**CAPRIN1 Cell cycle associated protein 1 in Equus caballus**

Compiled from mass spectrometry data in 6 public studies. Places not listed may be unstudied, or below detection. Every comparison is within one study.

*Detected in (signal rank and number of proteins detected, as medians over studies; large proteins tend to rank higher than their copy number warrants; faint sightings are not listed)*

myofibroblasts  no. 910 of 3200 (1 study)
right ventricle  no. 1600 of 4600 (1 study)
left ventricle  no. 1400 of 3600 (2 studies, 1400 to 1500)
right atrium  no. 1600 of 3900 (2 studies, 1500 to 1800)
left atrium  no. 1600 of 3100 (3 studies, 1100 to 1700)
superficial digital flexor tendon  no. 1900 of 4600 (1 study)
common digital extensor tendon  no. 1800 of 3800 (1 study)
articular cartilage  no. 1600 of 3000 (1 study)
deep digital flexor tendon  no. 2000 of 3900 (1 study)